Title: Sorcs3 (VPS10 domain-containing receptor SorCS3) in Rattus norvegicus

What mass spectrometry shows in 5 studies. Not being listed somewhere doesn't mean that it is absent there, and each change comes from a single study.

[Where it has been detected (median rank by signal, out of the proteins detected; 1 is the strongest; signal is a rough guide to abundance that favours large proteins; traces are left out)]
nucleus accumbens [rank 3300 of 5900 (2 studies, 2400 to 4200)]
hippocampus [rank 4900 of 8500 (2 studies, 4600 to 5100)]
frontal cortex [rank 4600 of 6700 (1 study)]